I79_008982, ADP/ATP translocase, Cricetulus griseus

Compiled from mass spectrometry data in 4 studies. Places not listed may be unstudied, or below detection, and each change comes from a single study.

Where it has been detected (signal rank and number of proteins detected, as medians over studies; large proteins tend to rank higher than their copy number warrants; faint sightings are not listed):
CHO-K1GS cells — rank 78 of 4700 (1 study)
CHO-K1 cells — rank 93 of 4400 (3 studies, 47 to 1200)

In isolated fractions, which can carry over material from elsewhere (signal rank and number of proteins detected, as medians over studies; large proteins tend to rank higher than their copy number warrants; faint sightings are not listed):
CHO cells, subcellular fractions pooled — rank 170 of 4600 (1 study)